Title: fiuA, Metal-pseudopaline receptor CntO, Pseudomonas aeruginosa

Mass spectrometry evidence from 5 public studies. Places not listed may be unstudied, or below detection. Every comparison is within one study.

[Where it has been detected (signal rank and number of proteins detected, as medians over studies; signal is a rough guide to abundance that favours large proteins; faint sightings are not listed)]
cultured cells | rank 1700 of 3400 (4 studies, 1300 to 2700)
cultured cells (Pseudomonas aeruginosa with Pseudomonas phage phiKZ) | rank 2300 of 3300 (1 study)

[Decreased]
nutrient-replete growth vs 48 h nitrogen starvation — Pseudomonas aeruginosa UCBPP-PA14 cells in MOPS minimal medium — 3x (n=4)